== Proteome of CHO-K1GS cells in stationary versus exponential phase of shake-flask culture (1 to 246 of 739) ==

CHO cells used in biopharmaceutical manufacturing grow exponentially for several days and then enter a stationary phase in which division stops as nutrients are depleted and cell density peaks. A non-antibody-producing CHO-K1GS line was grown in shake flasks and harvested either at 96 hours (exponential growth) or at 168 hours (stationary phase). Both sets of cells were briefly treated with cycloheximide before harvest and whole-cell lysates were compared by label-free mass spectrometry.

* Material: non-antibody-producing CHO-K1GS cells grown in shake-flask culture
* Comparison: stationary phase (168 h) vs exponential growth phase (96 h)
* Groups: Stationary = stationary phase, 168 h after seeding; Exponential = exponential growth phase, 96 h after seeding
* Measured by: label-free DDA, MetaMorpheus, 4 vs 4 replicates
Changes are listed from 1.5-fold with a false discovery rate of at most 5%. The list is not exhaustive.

Of 4366 proteins compared, 219 were higher and 520 lower in “Stationary” than in “Exponential”.

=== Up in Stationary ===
gene	accession	description	fold	replicates agreeing	q
Chmp7	G3GUZ0	Charged multivesicular body protein 7	4.8-fold	4/4	7e-05
Dcn	G3HJG6	Decorin	3.1-fold	4/4	1e-07
I79_012570	G3HP64	Sequestosome-1	2.8-fold	4/4	4e-06
I79_025076	G3IMD7	Synembryn	2.8-fold	4/4	0.002
Itm2b	G3HR88	Integral membrane protein 2	2.7-fold	4/4	7e-05
Plin2	G3IKA3	Perilipin	2.7-fold	4/4	9e-05
Rtf2	G3HBL4	Replication termination factor 2	2.4-fold	4/4	6e-05
I79_007529	G3HAS1	Cystine/glutamate transporter	2.4-fold	4/4	4e-05
I79_007487	G3HAN1	Charged multivesicular body protein 4b	2.4-fold	4/4	5e-06
I79_022384	G3IF68	Mitochondrial tRNA-specific 2-thiouridylase 1	2.3-fold	4/4	0.005
Rpa3	G3HJH9	Replication protein A 14 kDa subunit	2.3-fold	4/4	7e-06
I79_024397	G3IKJ4	GTP-binding nuclear protein Ran	2.2-fold	3/3	0.002
I79_018109	G3I3U1	Hexosyltransferase	2.2-fold	4/4	0.004
Arl6ip5	G3GS61	PRA1 family protein	2.2-fold	4/4	1e-06
I79_004200	G3H201	Replication factor A protein 2	2.1-fold	4/4	1e-05
I79_005451	G3H576	Annexin	2.1-fold	4/4	0.004
Dpm3	G3HC54	Dolichol-phosphate mannosyltransferase subunit 3	2.1-fold	4/4	0.004
I79_025790	G3IP86	Replication factor A protein 1	2.1-fold	4/4	9e-06
Bid	G3HQ86	BH3-interacting domain death agonist	2.1-fold	4/4	0.0005
I79_012261	G3HNC4	GRIP1-associated protein 1	2.1-fold	4/4	0.03
I79_020178	G3I9D9	Voltage-dependent anion-selective channel protein 1	2-fold	4/4	0.001
Mfsd1	G3I516	Major facilitator superfamily domain-containing protein 1	2-fold	4/4	0.0002
I79_003849	G3H125	Amino acid transporter	2-fold	4/4	2e-05
I79_008921	G3HED7	GPI ethanolamine phosphate transferase 2	2-fold	4/4	4e-05
I79_018536	G3I4Z5	ADP-ribosylation factor-binding protein GGA1	1.9-fold	4/4	0.001
Sdc4	G3HLT3	Syndecan	1.9-fold	4/4	5e-05
LOC100757858	G3INF7	Glutathione S-transferase	1.9-fold	4/4	5e-05
I79_006251	G3H7C2	Protein cornichon-like	1.9-fold	4/4	0.0009
Bet1l	G3IMD8	BET1-like protein	1.9-fold	4/4	0.0002
I79_003942	G3H1B7	Protein PRRC1	1.9-fold	4/4	3e-05
I79_013950	G3HSV2	Methyl-CpG-binding protein 2	1.9-fold	4/4	0.001
Clcn7	G3HBX6	Chloride channel protein	1.9-fold	4/4	0.0009
I79_024941	G3IM13	Calmodulin	1.9-fold	4/4	0.03
Mafg	G3GXB7	Transcription factor MafG	1.9-fold	4/4	4e-05
I79_012300	G3HNG2	Acyl-coenzyme A thioesterase 2, mitochondrial	1.9-fold	4/4	3e-05
I79_012085	G3HMU4	Chloride intracellular channel protein	1.9-fold	4/4	5e-06
I79_012199	G3HN66	Ras-related GTP-binding protein	1.9-fold	4/4	5e-05
S100a11	G3HUU6	Protein S100	1.9-fold	4/4	0.002
I79_006897	G3H935	Tyrosine--tRNA ligase	1.8-fold	4/4	8e-06
Abhd14b	G3H894	Putative protein-lysine deacylase ABHD14B	1.8-fold	4/4	0.01
I79_000090	G3GRE5	palmitoyl-protein hydrolase	1.8-fold	4/4	0.003
I79_000281	G3GRY6	Malonyl-CoA decarboxylase, mitochondrial	1.8-fold	4/4	5e-05
I79_005003	G3H410	Phosphatidate cytidylyltransferase	1.8-fold	4/4	0.0007
I79_005856	G3H6A2	Transmembrane protein 205	1.8-fold	4/4	0.03
Timm22	G3HTH2	Mitochondrial import inner membrane translocase subunit TIM22	1.8-fold	4/4	2e-05
Dclk1	G3HGC0	Doublecortin like kinase 1	1.8-fold	4/4	4e-05
Asns	G3I3J1	Asparagine synthetase [glutamine-hydrolyzing]	1.8-fold	4/4	0.0005
Rexo2	G3I230	Oligoribonuclease, mitochondrial	1.8-fold	4/4	4e-06
I79_025016	G3IM83	Phospholipid-transporting ATPase IF	1.7-fold	4/4	0.01
Vma21	G3I4B1	Vacuolar ATPase assembly factor VMA21	1.7-fold	4/4	0.0005
I79_022021	G3IE77	Transmembrane protein 135	1.7-fold	4/4	0.001
Pdxdc1	G3HFN7	Pyridoxal-dependent decarboxylase domain-containing protein 1	1.7-fold	4/4	4e-06
I79_007796	G3HBG8	Calmodulin	1.7-fold	4/4	0.02
Aars1	G3IG23	Alanine--tRNA ligase	1.7-fold	4/4	0.0001
I79_015557	G3HX40	Transmembrane emp24 domain-containing protein 2	1.7-fold	4/4	0.005
Slc7a1	G3GWG7	High affinity cationic amino acid transporter 1	1.7-fold	4/4	3e-05
Arfip2	G3IDF4	ADP ribosylation factor interacting protein 2	1.7-fold	4/4	0.002
I79_012072	G3HMV5	Hydroxymethylglutaryl-CoA lyase, mitochondrial	1.7-fold	4/4	0.003
I79_022682	G3IG05	Annexin	1.7-fold	4/4	0.002
I79_007476	G3HAL7	Progressive ankylosis protein	1.7-fold	4/4	0.05
Akr1a1	G3GYP7	Aldo-keto reductase family 1 member A1	1.7-fold	4/4	0.0003
I79_011256	G3HKM7	Transmembrane protein 41A	1.7-fold	4/4	0.0006
I79_011893	G3HMD6	Spermatogenesis-associated protein 5-like protein 1	1.7-fold	4/4	0.003
Mettl7a	G3IFM4	Methyltransferase like 7A	1.7-fold	4/4	0.0005
I79_013175	G3HQR9	Estradiol 17-beta-dehydrogenase 8	1.7-fold	4/4	4e-05
I79_006080	G3H6W0	Vacuolar proton pump subunit B	1.7-fold	4/4	0.0002
I79_020104	G3I970	hydroxymethylbilane synthase	1.7-fold	4/4	0.02
Tmem101	G3HLI9	Transmembrane protein 101	1.7-fold	4/4	0.002
I79_000687	G3GSR9	Ras-related GTP-binding protein	1.7-fold	4/4	0.0008
Pttg1ip	G3H8Z6	PTTG1 interacting protein	1.7-fold	4/4	0.0005
LONP1	G3HCJ1	Lon protease homolog, mitochondrial	1.7-fold	4/4	4e-06
I79_003415	G3GZW8	Phosphoglycerate mutase 1	1.7-fold	4/4	0.0002
I79_006938	G3H972	1-acylglycerol-3-phosphate O-acyltransferase ABHD5	1.7-fold	4/4	0.0008

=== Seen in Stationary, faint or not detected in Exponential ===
gene name	protein id	description	replicates detected
I79_022383	G3IF67	Mitochondrial tRNA-specific 2-thiouridylase 1	4/4
Msantd4	G3HPN2	Myb/SANT-like DNA-binding domain-containing protein 4	4/4
I79_013443	G3HRH2	Selenoprotein H	4/4
I79_015377	G3HWJ4	Epiplakin	4/4
Tmem219	G3I4I4	Insulin-like growth factor-binding protein 3 receptor isoform X1	4/4
I79_024427	G3IKM4	LMBR1 domain-containing protein 2	4/4
Neurl3	G3H1S1	E3 ubiquitin-protein ligase LINCR	4/4
I79_022550	G3IFM7	Natural resistance-associated macrophage protein 2	4/4
Mafk	G3GVG2	MAF bZIP transcription factor K	4/4
I79_016803	G3I0C4	Solute carrier family 35 member F2	4/4
Rhob	G3HDJ0	Ras homolog family member B	4/4
Kyat1	G3IGZ5	Kynurenine--oxoglutarate transaminase 1	4/4
Lpar6	G3HR87	Lysophosphatidic acid receptor 6	4/4
I79_011716	G3HLX2	V-type proton ATPase subunit a	4/4
Cinp	G3H364	Cyclin-dependent kinase 2-interacting protein	4/4
I79_007344	G3HA98	DNA replication ATP-dependent helicase/nuclease	4/4
Bcl10	G3IMU1	B-cell lymphoma/leukemia 10	4/4
Ccdc93	G3H5F2	Coiled-coil domain-containing protein 93	4/4
I79_015339	G3HWK7	Major facilitator superfamily domain-containing protein 3	4/4
I79_011484	G3HL98	UDP-N-acetylglucosamine/UDP-glucose/GDP-mannose transporter	4/4
I79_003013	G3GYV9	Abl interactor 2	4/4
I79_008756	G3HDY7	Large ribosomal subunit protein uL10	4/4
I79_018579	G3I536	Putative Xaa-Pro aminopeptidase 3	4/4
I79_018430	G3I4P7	E3 ubiquitin-protein ligase ZNRF1	4/4
I79_002051	G3GWD0	Protein cappuccino	4/4

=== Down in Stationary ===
gene	protein id	description	fold	replicates agreeing	q
I79_006834	G3H8Y5	Collagen alpha-1(VI) chain	10-fold	2/2	1e-07
Tmbim6	G3IFT0	Bax inhibitor 1	7.8-fold	2/2	3e-06
LOC100762189	G3GXG4	Lanosterol 14-alpha demethylase	6.9-fold	4/4	1e-08
Uhrf1	G3HCI2	E3 ubiquitin-protein ligase UHRF	6.7-fold	4/4	2e-06
Fads3	G3IEF4	Fatty acid desaturase 3	5.7-fold	3/3	2e-05
Ociad2	G3IEB3	OCIA domain containing 2	5.6-fold	4/4	4e-07
I79_023385	G3IHS9	Protein regulator of cytokinesis 1	5.2-fold	2/2	6e-06
Twsg1	G3HZ28	Twisted gastrulation BMP signaling modulator 1	5.2-fold	4/4	4e-07
LOC100754041	G3I2L7	Coiled-coil-helix-coiled-coil-helix domain-containing protein 2	4.8-fold	4/4	5e-09
I79_025113	G3IMH4	Sphingomyelin phosphodiesterase	4.7-fold	2/2	4e-06
Os9	G3HW54	Endoplasmic reticulum lectin	4.5-fold	4/4	5e-06
I79_009544	G3HG25	Laminin subunit gamma-1	4.5-fold	4/4	2e-09
Sun2	G3I2J5	Protein unc-84-like B	4.4-fold	4/4	2e-08
I79_010465	G3HIJ4	Autocrine motility factor receptor	4.3-fold	2/2	3e-05
Nacc1	G3HCY8	Nucleus accumbens-associated protein 1	4.3-fold	2/2	8e-06
Lama5	G3HGW6	Laminin subunit alpha-5	4.2-fold	4/4	2e-09
I79_002348	G3GX36	Fanconi anemia group D2 protein-like	4.2-fold	2/2	0.0002
Lipa	G3HQY6	Lipase	4.2-fold	2/2	2e-05
Plk1	G3IN30	Serine/threonine-protein kinase PLK	4.2-fold	2/2	8e-07
Far1	G3IJG2	Fatty acyl-CoA reductase	4.1-fold	3/3	2e-06
I79_003882	G3H158	Thioredoxin domain-containing protein 15	4-fold	2/2	0.0001
Hmox1	G3IAI6	Heme oxygenase	3.9-fold	4/4	4e-08
I79_018191	G3I412	45 kDa calcium-binding protein	3.9-fold	3/3	2e-05
I79_010658	G3HJ24	Prolyl 4-hydroxylase subunit alpha-1	3.8-fold	4/4	3e-08
Pxdn	G3HBI1	Peroxidasin	3.7-fold	4/4	5e-09
Pdss2	G3GXJ5	Decaprenyl-diphosphate synthase subunit 2	3.7-fold	3/3	0.0007
I79_005283	G3H4S3	Heat shock 70 kDa protein 13	3.7-fold	2/2	9e-05
I79_015057	G3HVR6	procollagen-lysine 5-dioxygenase	3.7-fold	4/4	5e-06
I79_013589	G3HRW5	G2/mitotic-specific cyclin-B1	3.7-fold	3/3	8e-06
Racgap1	G3HX62	Rac GTPase-activating protein 1	3.6-fold	4/4	8e-08
Kpna2	G3HCT1	Importin subunit alpha	3.5-fold	4/4	3e-08
Nrp1	G3HZ57	Neuropilin	3.4-fold	2/2	0.0006
Fdft1	G3H0L7	Squalene synthase	3.4-fold	4/4	6e-07
I79_024637	G3IL75	Collagen alpha-1(V) chain	3.4-fold	3/3	7e-05
I79_025961	G3IPP2	Squalene monooxygenase	3.4-fold	4/4	8e-06
I79_021947	G3IE06	Transmembrane protein 132A	3.3-fold	4/4	0.0007
I79_019994	G3I8W2	Beta-1,4-galactosyltransferase 1	3.2-fold	3/3	0.01
Pkmyt1	G3IFB6	non-specific serine/threonine protein kinase	3.2-fold	2/2	4e-05
I79_000857	G3GT82	procollagen-proline 3-dioxygenase	3.2-fold	4/4	2e-08
Tmem33	G3IGD1	Transmembrane protein 33	3.2-fold	4/4	3e-07
I79_025811	G3IPA5	Squalene monooxygenase	3.2-fold	4/4	8e-06
I79_006016	G3H6P9	C-4 methylsterol oxidase	3.1-fold	4/4	2e-07
Fkbp8	G3H495	peptidylprolyl isomerase	3.1-fold	4/4	2e-08
Chst14	G3HYS9	Carbohydrate sulfotransferase	3-fold	3/3	9e-06
Oxa1l	G3HRC8	Mitochondrial inner membrane protein OXA1L	3-fold	4/4	7e-06
Cdca3	G3GUP6	Cell division cycle associated 3	3-fold	2/2	8e-05
Ccdc80	G3H092	Coiled-coil domain-containing protein 80	3-fold	4/4	9e-06
I79_025852	G3IPE5	Squalene monooxygenase	2.9-fold	4/4	5e-06
I79_009930	G3HH34	Collagen alpha-1(XII) chain	2.9-fold	4/4	2e-08
I79_004896	G3H3R6	Kinesin-like protein	2.9-fold	4/4	0.0003
I79_008053	G3HC12	Transcriptional repressor p66-beta	2.8-fold	4/4	4e-07
Mrm3	G3HTH0	Mitochondrial rRNA methyltransferase 3	2.8-fold	3/3	0.0003
I79_000007	G3GR64	Inter-alpha-trypsin inhibitor heavy chain H5	2.8-fold	4/4	4e-05
Prrg1	G3IJ07	Proline rich and Gla domain 1	2.8-fold	4/4	5e-05
I79_013395	G3HRD0	Matrix metalloproteinase-14	2.8-fold	2/2	9e-06
I79_011926	G3HMG4	Amyloid-beta A4 protein	2.8-fold	4/4	2e-06
I79_004319	G3H2B1	Interleukin-13	2.7-fold	3/3	0.002
Znf593	G3I3E0	Zinc finger protein 593	2.7-fold	4/4	6e-05
I79_011093	G3HK75	Putative histone-lysine N-methyltransferase NSD2	2.7-fold	4/4	3e-05
I79_020638	G3IAL3	Mortality factor 4-like protein 2	2.7-fold	3/3	0.0002
Ppt1	G3HN89	Palmitoyl-protein thioesterase 1	2.6-fold	3/3	0.0001
I79_006077	G3H6V7	Lipoprotein lipase	2.6-fold	4/4	3e-07
I79_006816	G3H8V5	Carboxypeptidase	2.6-fold	4/4	1e-06
Fam32a	G3H4H8	Protein FAM32A	2.6-fold	4/4	4e-06
Gtf3c5	G3IIM7	General transcription factor 3C polypeptide 5	2.6-fold	2/2	5e-05
I79_007850	G3HBL6	Aurora kinase	2.6-fold	4/4	1e-05
I79_005097	G3H497	Inositol-3-phosphate synthase 1	2.6-fold	2/2	0.004
I79_018113	G3I3U5	Nidogen-1	2.6-fold	4/4	4e-07
I79_016639	G3HZX6	Nucleobindin-1	2.5-fold	2/2	0.0001
Pltp	G3H8V4	Phospholipid transfer protein	2.5-fold	4/4	0.0004
I79_015389	G3HWM9	Integral membrane protein GPR177	2.5-fold	2/2	0.0009
I79_016957	G3I0R8	Actin-binding protein anillin	2.5-fold	4/4	3e-06
I79_008020	G3HC70	Pre-B-cell leukemia transcription factor-interacting protein 1	2.5-fold	4/4	7e-07
I79_005894	G3H6D9	DNA (cytosine-5)-methyltransferase	2.5-fold	4/4	8e-07

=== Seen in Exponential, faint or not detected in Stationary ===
symbol	accession	name	replicates detected
I79_015809	G3HXP6	3-hydroxy-3-methylglutaryl-coenzyme A reductase	4/4
I79_006102	G3H6X9	Angiopoietin-4	4/4
Nusap1	G3H104	Nucleolar and spindle-associated protein 1	4/4
Cit	G3GU69	Citron Rho-interacting kinase	4/4
I79_007438	G3HAI3	Follistatin-related protein 1	4/4
I79_003174	G3GZB3	Pericentriolar material 1 protein	4/4
I79_011685	G3HLU1	Ubiquitin-conjugating enzyme E2 C	4/4
I79_024950	G3IM20	Collagen alpha-1(III) chain	4/4
Rrm1	G3I3B7	Ribonucleoside-diphosphate reductase	4/4
I79_019365	G3I780	[Pyruvate dehydrogenase [acetyl-transferring]]-phosphatase 2, mitochondrial	4/4
I79_015758	G3HXN0	Protein dopey-2	4/4
I79_008197	G3HCI6	Receptor-type tyrosine-protein phosphatase S	4/4
I79_025761	G3IP58	ATPase family AAA domain-containing protein 2	4/4
LOC100750890	G3HZ97	stearoyl-CoA 9-desaturase	4/4
I79_009480	G3HFW3	AT-rich interactive domain-containing protein 1B	4/4
I79_008577	G3HDJ3	Syndecan	4/4
I79_010810	G3HJG5	Lumican	4/4
I79_003338	G3GZP6	ATPase family AAA domain-containing protein 2B	4/4
I79_020860	G3IB70	ubiquitinyl hydrolase 1	4/4
Atf7ip	G3HLB0	Activating transcription factor 7-interacting protein 1	4/4
I79_011946	G3HMI3	Semaphorin-3C	4/4
I79_006992	G3H9C5	Lymphocyte-specific helicase	4/4
Znf106	G3H0X4	Zinc finger protein 106	4/4
Chd8	G3HWS4	Chromodomain-helicase-DNA-binding protein 8	4/4
I79_024061	G3IJM5	ubiquitinyl hydrolase 1	4/4
Pisd	P27465	Phosphatidylserine decarboxylase proenzyme, mitochondrial	4/4
I79_008970	G3HEI6	Lysyl oxidase-like 1	4/4
C1r	G3GUR1	complement subcomponent C1r	4/4
I79_000152	G3GRK2	Dynein axonemal assembly factor 4	4/4
Wac	G3H3N8	WW domain-containing adapter protein with coiled-coil	4/4
Ndc80	G3HXF9	Kinetochore protein NDC80	4/4
I79_024376	G3IKH3	Collagen alpha-2(V) chain	4/4
Polg	G3IAQ7	DNA polymerase subunit gamma-1	4/4
Kif20b	G3H3U9	Kinesin-like protein KIF20B	4/4
Tnfsf9	G3HCL3	TNF superfamily member 9	4/4
I79_008195	G3HCI4	protein-tyrosine-phosphatase	4/4
Sgo2	G3HDC7	Shugoshin 2	4/4
I79_024859	G3ILT7	Golgi membrane protein 1	4/4
Zcchc9	G3I7B9	Zinc finger CCHC domain-containing protein 9	4/4
Ctnna1	G3HEY9	Catenin alpha-1	4/4
Jak1	G3HY52	Tyrosine-protein kinase	4/4
I79_026034	G3IPV2	Zinc finger and BTB domain-containing protein 43	4/4
Pclaf	G3IFS3	PCNA-associated factor	4/4
Pla2g15	G3HKV9	Phospholipase A2 group XV	4/4
I79_014780	G3HV07	Folylpolyglutamate synthase	4/4
Timm17a	G3H3I0	Mitochondrial import inner membrane translocase subunit TIM17	4/4
I79_006242	G3H7B2	Disks large-associated protein 5	4/4
I79_021829	G3IDP6	Box C/D snoRNA protein 1	4/4
H671_3g10407	G3IAW1	Golgi membrane protein 1	4/4
Cdc20	G3HFH2	Cell division cycle 20	4/4
Pop7	G3I674	Ribonuclease P protein subunit p20	4/4
Dixdc1	G3H2H4	DIX domain containing 1	4/4
Ccnb2	G3GRM6	G2/mitotic-specific cyclin-B2	4/4
I79_001771	G3GVM7	ubiquitinyl hydrolase 1	4/4
Gtse1	G3IF70	G2 and S phase-expressed protein 1	4/4
LOC100751184	G3HZA0	Acyl-CoA desaturase	4/4
I79_008484	G3HDA4	HMG box transcription factor BBX	4/4
Extl2	G3ID62	Exostosin-like 2	4/4
I79_012175	G3HN44	Zinc finger E-box-binding homeobox 1	4/4
I79_012327	G3HNI8	N-acetyltransferase ESCO2	4/4
Nuf2	G3HQJ6	Kinetochore protein Nuf2	4/4
I79_002347	G3GX35	Fanconi anemia group D2 protein-like	4/4
I79_014683	G3HUR7	Protein EMSY	4/4
C3H10orf88	G3I5V0	ATPase PAAT isoform X2	4/4
I79_007533	G3HAS5	Nocturnin	4/4
Tcf12	G3GRL5	Transcription factor 12	4/4
I79_015997	G3HY76	Transcription factor COE2	4/4
Pld3	G3HNQ5	5'-3' exonuclease PLD3	4/4
I79_011298	G3HKR8	[histone H3]-lysine(36) N-trimethyltransferase	4/4
I79_000615	G3GSK0	Uncharacterized protein DKFZp762I1415	4/4
I79_025793	G3IP89	RING finger protein 139	4/4
I79_017402	G3I1X3	Ski oncogene	4/4
Ubr2	G3HR57	E3 ubiquitin-protein ligase	4/4
I79_006241	G3H7B1	Disks large-associated protein 5	4/4

Cell-cycle and mitotic proteins are lower in stationary phase, including PLK1, cyclin B1, PRC1 and TPX2, with NUSAP1, UBE2C and ribonucleotide reductase RRM1 detected only in exponential cells. Sterol synthesis enzymes also fall, with lanosterol 14-alpha demethylase lower and HMG-CoA reductase detected only in exponential cells, whereas sequestosome-1, ESCRT-III components CHMP7 and CHMP4b and the cystine/glutamate transporter rise. The two time points differ in culture age, cell density and medium exhaustion as well as growth phase, so these changes reflect all of these together.